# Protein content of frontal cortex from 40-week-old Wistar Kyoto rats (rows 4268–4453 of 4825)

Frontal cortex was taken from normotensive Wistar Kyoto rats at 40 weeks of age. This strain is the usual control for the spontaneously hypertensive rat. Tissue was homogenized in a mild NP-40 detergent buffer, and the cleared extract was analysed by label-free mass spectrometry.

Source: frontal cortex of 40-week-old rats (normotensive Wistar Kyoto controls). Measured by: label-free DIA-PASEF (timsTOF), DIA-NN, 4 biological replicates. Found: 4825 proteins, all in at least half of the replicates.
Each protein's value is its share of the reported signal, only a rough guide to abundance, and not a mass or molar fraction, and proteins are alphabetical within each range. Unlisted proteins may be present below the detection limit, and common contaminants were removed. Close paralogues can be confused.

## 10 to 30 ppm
Gene,Protein name
AABR07034438.1,"Isoform of M0R9B9, UBX domain-containing protein 7"
AABR07037995.1,"Isoform of A0A8I5ZWF0, Phosphorylase b kinase regulatory subunit"
Aagab,Alpha- and gamma-adaptin-binding protein p34
Abl1,Tyrosine-protein kinase
Abl2,"Isoform of F1M0N1, Tyrosine-protein kinase"
Acox1,Peroxisomal acyl-coenzyme A oxidase 1
Adrm1,Proteasomal ubiquitin receptor ADRM1
Afm,Afamin
Aftph,"Isoform of D3ZQQ1, Aftiphilin"
Agtpbp1,"Isoform of G3V8G1, tubulin-glutamate carboxypeptidase"
Akap1,"A-kinase anchor protein 1, mitochondrial"
Akr1c9,3-alpha-hydroxysteroid dehydrogenase
Alg11,"Isoform of D3ZCQ2, GDP-Man:Man(3)GlcNAc(2)-PP-Dol alpha-1,2-mannosyltransferase"
Aoc3,Amine oxidase [copper-containing] 3
Arhgef18,"Isoform of A0A8I6ALJ4, Rho/Rac guanine nucleotide exchange factor 18"
Armc9,LisH domain-containing protein ARMC9
Asb6,Ankyrin repeat and SOCS box-containing 6
Atg9a,Autophagy-related protein 9A
Atrn,Attractin
Becn1,Beclin-1
Bpnt2,"Golgi-resident adenosine 3',5'-bisphosphate 3'-phosphatase"
Bzw2,eIF5-mimic protein 1
Ca4,Carbonic anhydrase 4
Cacnb1,Voltage-dependent L-type calcium channel subunit beta-1
Carmil1,Capping protein regulator and myosin 1 linker 1
Cc2d1b,Coiled-coil and C2 domain-containing protein 1B
Ccdc141,Coiled-coil domain-containing protein 141
Ccdc91,Coiled-coil domain-containing protein 91
Cd48,CD48 antigen
Cdc16,"Isoform of Q4V884, Cell division cycle 16"
Cdh7,Cadherin-7
Cdk5rap3,CDK5 regulatory subunit-associated protein 3
Cdk8,"Isoform of A0A8I5ZYM4, Cyclin-dependent kinase 8"
Cherp,"Isoform of D3ZAX5, Calcium homeostasis endoplasmic reticulum protein"
Chga,Chromogranin-A
Cic,"Isoform of D4A853, Capicua transcriptional repressor"
Clpx,"ATP-dependent clpX-like chaperone, mitochondrial"
Cnnm3,"Isoform of D4ACK7, Metal transporter"
Cnot3,"CCR4-NOT transcription complex, subunit 3"
Cog5,Conserved oligomeric Golgi complex subunit 5
Commd4,COMM domain containing 4
Cox7b,"Cytochrome c oxidase subunit 7B, mitochondrial"
Ctbp2,C-terminal-binding protein 2
Ctcf,Transcriptional repressor CTCF
Cul9,Cullin 9
Cyb5r2,NADH-cytochrome b5 reductase 2
Dennd1a,DENN domain containing 1A
Dennd4b,"Isoform of F1LTT7, DENN domain containing 4B"
Dennd5a,DENN domain-containing protein 5A
Depdc5,"DEP domain containing 5, GATOR1 subcomplex subunit"
Deptor,"Isoform of F1M8Y4, DEP domain containing MTOR-interacting protein"
Diaph2,"Isoform of A0A8I5ZLR9, Diaphanous-related formin 2"
Dlgap1,Disks large-associated protein 1
Dnph1,5-hydroxymethyl-dUMP N-hydrolase
Dus3l,tRNA-dihydrouridine(47) synthase [NAD(P)(+)]-like
Dzank1,Double zinc ribbon and ankyrin repeat-containing protein 1
Edc3,Enhancer of mRNA-decapping protein 3
Edem3,"Isoform of D4AB70, alpha-1,2-Mannosidase"
Efnb2,Ephrin B2
Eif3m,"Isoform of D3ZAZ0, Eukaryotic translation initiation factor 3 subunit M"
Eif4ebp2,Eukaryotic translation initiation factor 4E binding protein 2
Enpp2,Autotaxin
ENSRNOG00000068353,Transcription elongation factor SPT4
Epb41,"Isoform of A0A8I5Y1T6, Protein 4.1"
Exosc10,Exosome complex component 10
Fam151b,"Isoform of A6I4R1, Family with sequence similarity 151, member B"
Fbxo21,F-box protein 21
Galk2,N-acetylgalactosamine kinase
Galns,N-acetylgalactosamine-6-sulfatase
Garem1,GRB2 associated regulator of MAPK1 subtype 1
Gigyf1,GRB10 interacting GYF protein 1
Git2,ARF GTPase-activating protein GIT2
Gns,"Isoform of Q32KJ5, N-acetylglucosamine-6-sulfatase"
Golga2,Golgin subfamily A member 2
Grb10,Growth factor receptor-bound protein 10
Grin1,"Glutamate receptor ionotropic, NMDA 1"
Grip1,Glutamate receptor-interacting protein 1
Herc1,HECT and RLD domain containing E3 ubiquitin protein ligase family member 1
Hm13,Histocompatibility minor 13
Htra1,Serine protease HTRA1
Ilvbl,2-hydroxyacyl-CoA lyase 2
Irgm,Immunity-related GTPase family M protein
Kctd21,Potassium channel tetramerization domain containing 21
Larp4b,"Isoform of D3ZF45, La ribonucleoprotein 4B"
Limk1,LIM domain kinase 1
Lmbrd1,Lysosomal cobalamin transport escort protein LMBD1
Lss,Lanosterol synthase
Lyst,"Isoform of A0A8I6B436, Lysosomal trafficking regulator"
Magi3,"Membrane-associated guanylate kinase, WW and PDZ domain-containing protein 3"
Map1,T-kininogen 1
Map3k10,Mitogen-activated protein kinase kinase kinase 10
Map4k4,"Isoform of A0A8I5ZLV4, Mitogen-activated protein kinase kinase kinase kinase 4"
Map4k5,"Isoform of D3ZHL6, Mitogen-activated protein kinase kinase kinase kinase 5"
Mef2c,Myocyte-specific enhancer factor 2C
Mib1,RING-type E3 ubiquitin transferase
Mospd2,Motile sperm domain containing 2
Mrc2,C-type mannose receptor 2
Mrpl10,Large ribosomal subunit protein uL10m
Mrpl16,Large ribosomal subunit protein uL16m
Mrpl19,Large ribosomal subunit protein bL19m
Mrpl38,Large ribosomal subunit protein mL38
Mrps21,Mitochondrial ribosomal protein S21
Mrps26,Small ribosomal subunit protein mS26
Mtif2,"Isoform of Q68FQ5, Mitochondrial translational initiation factor 2"
Mybbp1a,Myb-binding protein 1A
Mycbp,Myc binding protein
Myh14,"Isoform of F1LNF0, Myosin heavy chain 14"
Nectin3,Nectin cell adhesion molecule 3
Npl,N-acetylneuraminate lyase
Nrbf2,Nuclear receptor-binding factor 2
Nudcd1,"Isoform of B5DFD1, NudC domain-containing protein 1"
Nudt19,Acyl-coenzyme A diphosphatase NUDT19
Nyap2,"Isoform of F1M3A4, Neuronal tyrosine-phosphorylated phosphoinositide-3-kinase adaptor 2"
Ogfod1,Prolyl 3-hydroxylase OGFOD1
P33monox,Putative monooxygenase p33MONOX
Parvb,"Parvin, beta"
Pcsk1,Neuroendocrine convertase 1
Pds5a,Sister chromatid cohesion protein PDS5 homolog A
Phf6,PHD finger protein 6
Phyh,"Phytanoyl-CoA dioxygenase, peroxisomal"
Plcb3,"1-phosphatidylinositol 4,5-bisphosphate phosphodiesterase beta-3"
Plcd3,"Isoform of D4A978, Phosphoinositide phospholipase C"
Pld2,Phospholipase D2
Plrg1,Pleiotropic regulator 1
Polr2b,DNA-directed RNA polymerase subunit beta
Ppig,Peptidyl-prolyl cis-trans isomerase G
Ppil3,Peptidyl-prolyl cis-trans isomerase-like 3
Ppp2r2b,Serine/threonine-protein phosphatase 2A 55 kDa regulatory subunit B beta isoform
Ppp4c,Serine/threonine-protein phosphatase 4 catalytic subunit
Prkag1,5'-AMP-activated protein kinase subunit gamma-1
Prkn,E3 ubiquitin-protein ligase parkin
Prmt7,Protein arginine N-methyltransferase 7
Prp4k,Serine/threonine-protein kinase PRP4 homolog
Psd2,Pleckstrin and Sec7 domain containing 2
Rb1cc1,RB1-inducible coiled-coil 1
Rcc1,"Isoform of B1H227, Regulator of chromosome condensation 1"
Retreg2,Reticulophagy regulator 2
Rnf34,E3 ubiquitin-protein ligase RNF34
Rpap1,RNA polymerase II-associated protein 1
Rprd1a,Regulation of nuclear pre-mRNA domain-containing protein
Rps6kc1,non-specific serine/threonine protein kinase
RragB,Ras-related GTP-binding protein B
Rrm2b,Ribonucleotide reductase regulatory TP53 inducible subunit M2B
Samd9,Sterile alpha motif domain containing 9
Samhd1,"Isoform of D3Z898, Deoxynucleoside triphosphate triphosphohydrolase SAMHD1"
Scn8a,Sodium channel protein type 8 subunit alpha
Scrg1,Scrapie-responsive protein 1
Sec62,"Isoform of Q7TP42, Translocation protein SEC62"
Selenot,Thioredoxin reductase-like selenoprotein T
Sephs2,"selenide, water dikinase"
Serpina3n,Serine protease inhibitor A3N
Shisa9,Shisa family member 9
Shpk,Sedoheptulokinase
Sipa1l1,Signal-induced proliferation-associated 1-like protein 1
Slc6a4,Sodium-dependent serotonin transporter
Smad1/Smad5,Mothers against decapentaplegic homolog 1
Smarca2,"SWI/SNF related, matrix associated, actin dependent regulator of chromatin, subfamily a, member 2"
Smc3,Structural maintenance of chromosomes protein 3
Snrpa1,"Isoform of D3ZZR5, Small nuclear ribonucleoprotein polypeptide A'"
Snx18,Sorting nexin
Ssrp1,FACT complex subunit SSRP1
Stambpl1,"Isoform of M0RA63, STAM binding protein-like 1"
Supt6h,Transcription elongation factor spt6
Syt6,Synaptotagmin-6
Tafa1,TAFA chemokine like family member 1
Tmem106b,Transmembrane protein 106B
Tmem120a,Transmembrane protein 120A
Tmem41b,Transmembrane protein 41B
Tmem94,"Isoform of F1LUG5, Transmembrane protein 94"
Tnpo1,"Isoform of F1LQP9, Transportin 1"
Tnrc6b,Trinucleotide repeat containing adaptor 6B
Traf6,TNF receptor-associated factor 6
Trim36,"Isoform of F1LY63, Tripartite motif-containing 36"
Txnl4b,Thioredoxin-like protein
Ubqln4,Ubiquilin 4
Ubxn4,UBX domain-containing protein 4
Usp10,Ubiquitin carboxyl-terminal hydrolase 10
Vars2,"Valine--tRNA ligase, mitochondrial"
Vps26c,"Isoform of E9PU42, VPS26 endosomal protein sorting factor C"
Vps37a,"Isoform of A6JPV3, VPS37A subunit of ESCRT-I"
Wdr18,WD repeat-containing protein 18
Xdh,Xanthine dehydrogenase/oxidase
Zfand5,AN1-type zinc finger protein 5
Zfyve27,Protrudin
Zmat2,"Isoform of F1M9C9, histidine--tRNA ligase"
Znrf2,Zinc and ring finger 2